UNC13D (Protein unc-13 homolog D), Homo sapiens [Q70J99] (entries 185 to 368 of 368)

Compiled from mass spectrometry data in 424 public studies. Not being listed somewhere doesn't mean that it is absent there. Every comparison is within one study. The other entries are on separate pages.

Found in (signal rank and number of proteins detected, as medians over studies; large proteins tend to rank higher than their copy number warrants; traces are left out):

A549 cells (Homo sapiens with Severe acute respiratory syndrome coronavirus 2) | #2200 of 3600 (1 study)
MCF10A cells | #3000 of 6500 (2 studies, 2900 to 3200)
Calu-3 cells (Homo sapiens with Severe acute respiratory syndrome coronavirus 2) | #3300 of 7400 (4 studies, 2000 to 4600)
urothelial tumoroids | #2300 of 3800 (1 study)
lung | #2900 of 5800 (5 studies, 1600 to 3100)
temporal artery | #2500 of 4200 (1 study)
SCC61 cells | #2200 of 3300 (1 study)
urothelial tumor cells | #2400 of 3700 (1 study)
colorectal tumor | #3500 of 8000 (2 studies, 1700 to 5300)
SUM159PT cells | #2900 of 5600 (1 study)
SH-SY5Y cells | #3200 of 6800 (8 studies, middle half 2600 to 4000)
esophagus | #3000 of 5900 (2 studies, 2800 to 3300)
OVCAR-8 cells | #3300 of 6600 (1 study)
A549 cells (Homo sapiens with Influenza A virus) | #3700 of 8600 (1 study)
mammary epithelial and breast cancer cell lines | #2600 of 4300 (1 study)
intestinal epithelial cell monolayers | #3000 of 5500 (1 study)
bone marrow plasma cells | #2800 of 4900 (2 studies, 2600 to 3100)
liver | #3100 of 5900 (4 studies, 670 to 3400)
NCI-H1975 cells | #3000 of 5500 (2 studies, 2000 to 4000)
luminal progenitor cells | #3100 of 5800 (1 study)
LS1034 cells | #3600 of 7900 (1 study)
mature monocyte-derived dendritic cells (Homo sapiens with human herpesvirus 1) | #2500 of 3800 (1 study)
chronic lymphocytic leukemia cells | #2600 of 4000 (2 studies, 2500 to 2800)
head and neck squamous cell carcinoma tumor | #4000 of 9200 (1 study)
SW480 cells | #3700 of 7900 (5 studies, 3200 to 4700)
pancreatic tumor | #3800 of 8200 (2 studies, 3100 to 4600)
craniopharyngioma | #3100 of 5300 (1 study)
A549 cells (Homo sapiens with Simian adenovirus Y25 with Severe acute respiratory syndrome coronavirus 2) | #3400 of 6400 (1 study)
OECM-1 cells | #3500 of 6700 (1 study)
Hs 578T cells | #3100 of 5500 (1 study)
colorectal adenoma | #3200 of 5200 (2 studies, 2900 to 3500)
left atrium | #3300 of 5300 (1 study)
interventricular septum | #3300 of 5400 (1 study)
A549 cells | #3700 of 6500 (10 studies, middle half 3100 to 4000)
iPSC-derived retinal pigment epithelium | #4000 of 7600 (1 study)
liver metastasis | #3800 of 7000 (1 study)
HepG2 cells | #4100 of 8200 (8 studies, middle half 3900 to 4500)
HCT-15 cells | #3400 of 5400 (1 study)
liver sinusoidal endothelial cells | #3800 of 6800 (1 study)
colon mucosa | #3200 of 4900 (1 study)
gastric cancer cell lines | #4000 of 7500 (1 study)
lymphoma cell lines | #4500 of 9100 (1 study)
THP-1 macrophages | #3800 of 6300 (2 studies, 3000 to 4600)
A431 cells | #4300 of 8000 (2 studies, 3100 to 5500)
HCT116 cells | #4500 of 8500 (2 studies, 2800 to 6200)
pancreatic stroma | #3700 of 5300 (1 study)
breast tumor | #4200 of 6700 (1 study)
enteroids | #4100 of 6300 (1 study)
colorectal cancer organoids | #4100 of 6400 (1 study)
mesenchymal stem cells | #4500 of 7500 (1 study)
HaCaT cells | #5000 of 9000 (2 studies, 4100 to 5800)
Calu-3 cells | #4600 of 7400 (2 studies, 4500 to 4700)
HT-29 cells | #5300 of 9400 (2 studies, 4900 to 5600)
Caco-2 cells | #4700 of 7400 (1 study)
GAMG cells | #4600 of 7000 (2 studies, 4600 to 4700)
LS180 cells | #5800 of 11000 (1 study)
THP-1 macrophages (Homo sapiens with Vaccinia virus) | #4800 of 7200 (1 study)
Caco-2 cells (Homo sapiens with Severe acute respiratory syndrome coronavirus 2) | #4900 of 7400 (1 study)
brain endothelial cells | #5300 of 8500 (1 study)
SW620 cells | #5200 of 7900 (1 study)
liver endothelial cells | #5400 of 8400 (1 study)
KYSE-270 cells | #5500 of 8300 (1 study)
ARPE-19 cells | #5700 of 8300 (1 study)
PSN1 cells | #6100 of 8900 (1 study)
iPSC-derived macrophages | #6200 of 9100 (1 study)
Huh7 cells | #6900 of 11000 (1 study)

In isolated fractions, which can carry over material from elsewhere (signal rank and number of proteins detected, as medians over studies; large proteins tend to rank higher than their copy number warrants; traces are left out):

K562 cells, lysosomal insoluble fraction | #100 of 3600 (1 study)
platelets, extracellular vesicles | #110 of 810 (1 study)
K562 cells, lysosomes | #300 of 3700 (1 study)
platelets, secretome | #300 of 1900 (1 study)
MDA-MB-231 cells, sheddome supernatant | #350 of 2100 (1 study)
blood plasma, extracellular vesicles | #390 of 2500 (3 studies, 290 to 450)
neutrophils, cytosol | #310 of 1500 (1 study)
KG-1a cells, SMA-resistant membranes | #440 of 2700 (1 study)
SK-BR-3 cells, membranes | #440 of 2500 (1 study)
KE-37 cells, centrosomes | #520 of 3000 (1 study)
primary NK cells, extracellular vesicles | #460 of 1700 (1 study)
MDS-L cells, nucleus | #560 of 2400 (1 study)
MOLM-13 cells, mitochondria | #560 of 2100 (1 study)
K562 cells, NP-40-soluble fraction | #920 of 5400 (1 study)
MDA-MB-231 cells, nucleus | #1200 of 4600 (1 study)
metastatic melanoma tissue, extracellular vesicles | #1500 of 6000 (1 study)

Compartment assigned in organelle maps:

nucleus (UniProt gives cytoplasm and membrane) | CFBE41o- cells
actin cytoskeleton, cytosol | HEK293 cells

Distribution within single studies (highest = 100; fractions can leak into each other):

pancreas cancer cell lines 100, haematopoietic and lymphoid cancer cell lines 79, esophagus cancer cell lines 66, biliary tract cancer cell lines 63, down to soft tissue cancer cell lines 19
SK-BR-3 cells 100, HCC1954 cells 36, LCC2 cells 28, HCC1937 cells 25, down to HCC1569 cells 20
T47D cells 100, BT-20 cells 92, HCC1143 cells 67, HCC38 cells 48, down to CAL-51 cells 29
MDA-MB-231 cells 100, MDA-MB-468 cells 57, HCC2157 cells 37, HCC1599 cells 37, down to BT-549 cells 27
Kupffer cells 100, liver sinusoidal endothelial cells 15
Mono-Mac-6 cells 100, MM6 cells 82, OCI-AML3 cells 73, ME-1 cells 66, down to RS4;11 cells 8
MOLT-13 cells 100, TALL-104 cells 87, MOLT-14 cells 83, P12-ICHIKAWA cells 75, down to SUP-B15 cells 15
MOLT-13 cells 100, TALL-104 cells 76, NALM-16 cells 64, MOLT-14 cells 56, down to COG-LL-394h cells 10
SU.86.86 cells 100, KYSE-270 cells 3
SK-BR-3 cells membranes 100, PNT2 cells membranes 17
Jurkat cells 100, CAL-33 cells 31, HEK293T cells 9, SK-N-AS cells 7
U2OS cells 100, HCT116 cells 17, HEK293T cells 6, RPE1 cells 6
SNU-182 cells 100, PH5CH hepatocytes 19, HepG2 cells 15, SNU-387 cells 1, down to HLE cells 1
K562 cells 100, Jurkat cells 71, MCF7 cells 61, A431 cells 16, down to NCI-H1975 cells 9
SW1990 cells 100, Panc 10.05 cells 76, AsPC-1 cells 31, HPAC cells 19, down to PANC-1 cells 1
SNU-182 cells 100, PH5CH cells 19, HepG2 cells 15, PH5CM-LTb1 cells 5, down to HLE cells 1
MDA-MB-231 cells 100, MCF10A cells 1, BT-549 cells 1
fractions of MDA-MB-231 cells: blebbisomes 100, motile vesicles 80, small extracellular vesicles 73, large extracellular vesicles 39

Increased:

human A1847 ovarian cancer cells; thalidomide-degrader-resistant vs parental: quantified only in Thal-resistant (n=4)
human A549 lung adenocarcinoma cells; bleomycin (60 ug/mL, 72 h) vs DMSO control: 1.5-fold (n=5)
primary B cells isolated from human peripheral blood and cultured; EBV infection (7 days) vs uninfected: 1.3-fold (n=3)
primary B cells isolated from human peripheral blood and cultured; EBV infection (28 days) vs uninfected: 1.5-fold (n=3)
colon mucosa from surgical resections of humans; inflamed Crohn's disease vs non-IBD control: 2.3-fold (n=8)
microdissected parenchymal regions of pancreas from pancreatic ductal adenocarcinoma patients; neoplastic parenchyma vs histologically healthy acinar parenchyma: 4.2-fold (n=9)
human HCCLM3 hepatocellular carcinoma cells; TGFB1 (10 ng/mL, 48 h) vs untreated: 2.7-fold (n=3)
human HMC3 microglia cells; PLD3 knockout vs wild type: 2.2-fold (n=3)
ileal biopsies from patients with Crohn's disease; ulcer edge vs paired non-involved tissue: 2-fold (n=8)
infrarenal abdominal aorta tissue from human adults; aneurysm tissue without thrombus vs control aorta: 3.6-fold (n=5)
human K029A melanoma cells; chronic BRAF-inhibitor resistant vs parental, both DMSO-treated: 6.8-fold (n=3)
lysosomes isolated by Lyso-IP from human K562 CRISPRi cells (total lysosomal extract); MYLIP knockdown vs non-targeting control: 4.3-fold (n=3)
human MDA-MB-231 breast cancer cells; palbociclib (7 days) vs DMSO, in serum-containing medium: 1.4-fold (n=2)
human MDA-MB-231 breast cancer cells; palbociclib (7 days) vs DMSO, serum-free medium for the last 24 h: 1.3-fold (n=3)
human MDA-MB-231 breast cancer cells vs human MCF-10A breast epithelial cells; MDA-MB-231 triple-negative breast cancer cells vs non-tumorigenic MCF-10A cells: 86-fold (n=9)
mitochondria isolated from COX4I1-knockout human MOLM-13 leukemia cells; wild-type COX4I1 cDNA vs empty vector: 1.7-fold (n=3)
human SEM B-cell acute lymphoblastic leukemia cells carrying an auxin-inducible degron on CTCF; CTCF degradation by IAA (24 h) vs untreated: 1.3-fold (n=3)
human SEM B-cell acute lymphoblastic leukemia cells carrying an auxin-inducible degron on CTCF; CTCF degradation by IAA (48 h) vs untreated: 1.6-fold (n=3)
human SH-SY5Y neuroblastoma cells; retinoic acid (7 days) vs vehicle: 3-fold (n=3)
skin biopsies of human volunteers; skin incision vs contralateral non-incised skin: 2-fold (n=21)
full-thickness skin biopsies from leg wounds of healthy older adults; 2 days after wounding vs 1 day after wounding: 1.9-fold (n=14)
full-thickness skin biopsies from leg wounds of healthy older adults; 7 days after wounding vs 1 day after wounding: 1.8-fold (n=14)
human SK-MEL-2 melanoma cells; CDS2 knockout vs control sgRNA: quantified only in SK-MEL-2 sgCDS2 (n=4)
sonicate fluid from arthroplasty components removed at revision surgery from people; periprosthetic joint infection vs non-infectious arthroplasty failure: 19-fold (n=24)
human SW1222 colorectal cancer cells; hypoxia vs normoxia, both at pH 7.4: quantified only in hypoxia pH 7.4 (n=3)
post-mortem middle temporal lobe grey matter from human donors; early-onset Alzheimer's disease vs age-matched cognitively unimpaired younger controls: 5.1-fold (n=11)
post-mortem middle temporal lobe grey matter from human donors; late-onset Alzheimer's disease vs age-matched cognitively unimpaired older controls: 3.1-fold (n=31)
culture supernatant of human THP-1 cells; TNF plus cycloheximide (4 h) vs before treatment: 2.9-fold (n=4)
culture supernatant of human U937 cells; TNF plus Smac mimetic plus IDN-6556 (7 h) vs untreated: quantified only in necroptosis 7h (n=4)
tissue-engineered human veins; reconditioning with whole blood vs decellularized: 2.8-fold (n=15)
laser-microdissected formalin-fixed post-mortem human brain tissue; MS chronic inactive lesion vs control white matter: 7.8-fold (n=3)
laser-microdissected formalin-fixed post-mortem human brain tissue; MS chronic inactive lesion vs MS periplaque white matter: 5.6-fold (n=3)

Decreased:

human A549 cells; PR8 wild-type influenza A virus infection vs mock: 2.1-fold (n=6)
human A549 cells; PR8 virus with NS1 F103/M106 infection vs mock: 2.3-fold (n=6)
human A549 lung adenocarcinoma cells pre-treated with interferon alpha; RTCB knockout vs non-targeting control, both pre-treated with interferon alpha: 1.6-fold (n=4)
human A549 cells; influenza A virus infection (18 h) vs mock: 1.7-fold (n=3)
human A549 lung epithelial cells carrying an ISG15-promoter Renilla reporter (AIR cells); IFN-beta deltaS13 10x vs mock: 1.6-fold (n=3)
adrenal gland tissue from children; adrenocortical tumour vs normal adrenal tissue: 1.6-fold (n=32)
human BT474 breast cancer cells; 20 µM E2 vs untreated: 1.7-fold (n=4)
human C3A hepatocellular carcinoma cells; 3D culture vs 2D culture: 1.5-fold (n=3)
cultured human cells; covalent PIN1 inhibitor CL41 vs DMSO: 2-fold (n=2)
cultured human cells; covalent PIN1 inhibitor CL71 vs DMSO: 1.5-fold (n=2)
human hematopoietic stem cells cultured ex vivo; day 11 vs day 7 of culture: 3.5-fold (n=4)
NP-40-soluble proteins of human K562 cells; heat shock (3 h recovery) vs mock shock: 1.3-fold (n=3)
early-stage non-small cell lung cancer tumours; large cell neuroendocrine carcinoma vs adenocarcinoma: 1.5-fold (n=10)
monocyte-derived myeloid cells from healthy human blood donors vs monocytes from healthy human blood donors; M1 macrophages vs monocytes: 2.3-fold (n=3)
monocyte-derived myeloid cells from healthy human blood donors vs monocytes from healthy human blood donors; M2 macrophages vs monocytes: 2.3-fold (n=3)
human MCF7 breast cancer cells; STARD7 shRNA knockdown vs control shRNA: 1.7-fold (n=3)
human MCF-7 breast cancer cells; human plasma-like medium vs conventional DMEM, both in 2D culture: 3.9-fold (n=4)
human MCF7 breast cancer cells; long-term estrogen-deprived (LTED) vs parental, both serum-starved and unstimulated: 3.5-fold (n=3)
human MCF7 breast cancer cells; tamoxifen-resistant (TAMR) vs parental, both serum-starved and unstimulated: quantified only in parental 0 min (n=3)
human MCF7 breast cancer cells; long-term estrogen-deprived (LTED) cells in their own estrogen-free medium vs parental cells in normal medium: 1.9-fold (n=3)
human MCF7 breast cancer cells; long-term estrogen deprivation vs parental regular medium: 3.5-fold (n=3)
human NCI-H1944 lung adenocarcinoma cells; IFN-γ (24 h) vs no IFN-γ, both with PTP4A1 siRNA: 1.3-fold (n=3)
human PaTu-8902 pancreatic cancer cells; 500 nM brequinar (7 days) vs DMSO: 1.4-fold (n=3)
human PaTu-8902 pancreatic cancer cells; 5 uM brequinar (7 days) vs DMSO: 2.5-fold (n=3)
human SH-SY5Y neuroblastoma cells; differentiated vs undifferentiated, wild type: 2-fold (n=3)
human SH-SY5Y neuroblastoma cells; FT671 vs DMSO, undifferentiated: 4.2-fold (n=3)
sputum of adults and adolescents; primary ciliary dyskinesia vs cystic fibrosis before therapy: 2.7-fold (n=29)
sputum of people with cystic fibrosis; ELX/TEZ/IVA treatment vs baseline before treatment: 2.1-fold (n=23)
postoperative abdominal drain fluid from patients after pancreatic surgery; postoperative leakage vs no leakage, day 1 after surgery: 1.5-fold (n=14)
human SW620 colorectal adenocarcinoma cells vs human SW480 colorectal adenocarcinoma cells; SW620 vs SW480 cells: 1.4-fold (n=3)
PMA-differentiated human THP-1 macrophages vs human THP-1 cells; PMA-differentiated M0 macrophages vs undifferentiated THP-1 monocytes: 1.8-fold (n=3)

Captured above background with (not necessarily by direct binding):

human cerebrospinal fluid peptides in the flow-through of mixed-mode anion exchange glycopeptide enrichment; nanoparticle set A enrichment vs no nanoparticles: quantified only in Nanoparticle A (n=2)
human cerebrospinal fluid peptides in the flow-through of mixed-mode anion exchange glycopeptide enrichment; nanoparticle set B enrichment vs no nanoparticles: quantified only in Nanoparticle B (n=2)
anti-FLAG pull-downs from human MDA-MB-231 cells; Flag-UBL3 pull-down vs Flag empty vector: 28-fold (n=3)
anti-FLAG pull-downs from human MDA-MB-231 cells; Flag-UBL3 pull-down vs Flag-UBL3 C113/114A mutant pull-down: 14-fold (n=3)

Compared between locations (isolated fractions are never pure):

Homo sapiens; primary adipocytes vs stromal vascular fraction: 5.7-fold lower (n=7)
Homo sapiens CD4+ T cells; nucleus vs cytosol, resting cells: 2.6-fold lower (n=3)
Homo sapiens CD4+ T cells; membrane/organelle fraction vs cytosol, resting cells: 1.8-fold lower (n=3)
laser-capture microdissected formalin-fixed lung tissue from humans; fibroblastic foci vs IPF alveoli: 7-fold higher (n=12)
Homo sapiens; HLE cells vs PH5CH hepatocytes: 89-fold lower (n=3)
Homo sapiens; monocytes vs CD8+ T cells: 1.8-fold higher (n=4)
Homo sapiens; skull vs pelvis: 1.7-fold lower (n=15)
Homo sapiens; skull vs vertebra: 1.6-fold lower (n=15)

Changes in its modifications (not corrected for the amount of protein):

S150 phosphorylation (Q70J99): human Jurkat T cells; activation for 18 h vs unstimulated: 1.9-fold lower (n=3)
S150 phosphorylation (Q70J99): human MCF7 breast cancer cells; long-term estrogen-deprived (LTED) vs parental, both serum-starved and unstimulated: 5.2-fold lower (n=3)
S150 phosphorylation (Q70J99): human ML-1 cells; 10% serum (10 min) vs untreated: 1.6-fold lower (n=4)
S150 phosphorylation (Q70J99): human OVCAR5 ovarian cancer cells; cisplatin for 24 h vs untreated, V5 control cells: 1.8-fold lower (n=4)
S150 phosphorylation (Q70J99): human OVCAR5 ovarian cancer cells; cisplatin for 24 h vs untreated, V5-CT45 cells: 2.6-fold lower (n=4)
S150 phosphorylation (Q70J99): human skin-derived mast cells cultured from skin; SCF (30 min) vs untreated: 2.5-fold lower (n=3)
S150 phosphorylation (Q70J99): human skin-derived mast cells cultured from foreskin tissue; SCF (30 min) vs untreated: 2.5-fold lower (n=3)